Tc00.1047053507949.50 (Uncharacterized protein), Trypanosoma cruzi

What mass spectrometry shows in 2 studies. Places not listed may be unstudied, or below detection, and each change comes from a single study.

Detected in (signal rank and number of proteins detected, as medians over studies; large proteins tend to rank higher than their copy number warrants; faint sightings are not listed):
* epimastigotes | rank 2800 of 7500 (1 study)
* amastigotes | rank 3100 of 4700 (1 study)

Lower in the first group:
* metacyclic trypomastigotes vs epimastigotes — Trypanosoma cruzi Sylvio X10 metacyclic trypomastigotes purified from culture vs Trypanosoma cruzi Sylvio X10 epimastigotes from axenic culture — 4.7× (n=4)
* amastigotes vs epimastigotes — Trypanosoma cruzi Sylvio X10 amastigotes purified from infected H9-C2 cardiomyocyte cultures vs Trypanosoma cruzi Sylvio X10 epimastigotes from axenic culture — 2.6× (n=4)
* cell-derived trypomastigotes vs epimastigotes — Trypanosoma cruzi Sylvio X10 cell culture-derived trypomastigotes from infected H9-C2 cardiomyocyte cultures vs Trypanosoma cruzi Sylvio X10 epimastigotes from axenic culture — 3.2× (n=4)